# COX11 (Cytochrome c oxidase assembly protein COX11, mitochondrial) in Saccharomyces cerevisiae

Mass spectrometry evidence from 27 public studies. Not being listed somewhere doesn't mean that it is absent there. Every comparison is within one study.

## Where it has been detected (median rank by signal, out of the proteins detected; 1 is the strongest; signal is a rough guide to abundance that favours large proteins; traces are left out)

• cultured cells: #2300 of 3900 (18 studies, middle half 2000 to 2500)

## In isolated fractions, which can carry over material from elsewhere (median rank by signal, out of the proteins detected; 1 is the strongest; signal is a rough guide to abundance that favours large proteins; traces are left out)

• cultured cells, mitochondria: #600 of 2700 (4 studies, 360 to 1200)

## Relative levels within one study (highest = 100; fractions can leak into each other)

• fractions of cultured cells: 3,000 g pellet 100, 1,000 g pellet 69, 6,000 g pellet 28

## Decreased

• Saccharomyces cerevisiae chemostat cultures at dilution rate 0.2 per hour; nitrogen limitation (C/N 30) vs carbon limitation: 1.7× (n=2)
• Saccharomyces cerevisiae chemostat cultures at dilution rate 0.2 per hour; nitrogen limitation (C/N 50) vs carbon limitation: 2.7× (n=2)
• Saccharomyces cerevisiae chemostat cultures at dilution rate 0.2 per hour; nitrogen limitation (C/N 115) vs carbon limitation: 3.2× (n=2)
• Saccharomyces cerevisiae cells; 2 h recovery vs YPE growth, wild type: 1.7× (n=3)
• clarified lysate of Saccharomyces cerevisiae BY4742 cells from log-phase culture; desiccated and rehydrated soluble fraction vs total lysate: quantified only in total lysate (n=3)

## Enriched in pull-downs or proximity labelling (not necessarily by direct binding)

• anti-ALFA pull-downs from isolated mitochondria of Saccharomyces cerevisiae W303 strains; Phb1-ALFA pull-down vs untagged wild type, both treated with DSG: quantified only in Phb1 DSG (n=5)
• anti-V5 pull-downs of V5-Pdr3 from W303 yeast cells vs anti-V5 pull-downs from W303 yeast cells (no V5 tag control); V5-Pdr3 pull-down vs untagged control, both under import stress: quantified only in import stress (n=2)
• Protein A affinity purifications from Saccharomyces cerevisiae mitochondria; Mic60-PA pull-down vs untagged wild-type control: 2.5× (n=4)
• Psd1-His containing complexes from mitochondria of Saccharomyces cerevisiae; Psd1-His vs untagged wild type: 5.6× (n=4)
• streptavidin pull-downs of biotinylated proteins from isolated mitochondria of Saccharomyces cerevisiae; intermembrane space APEX vs no APEX, wild type: quantified only in WT IMS-APEX (n=4)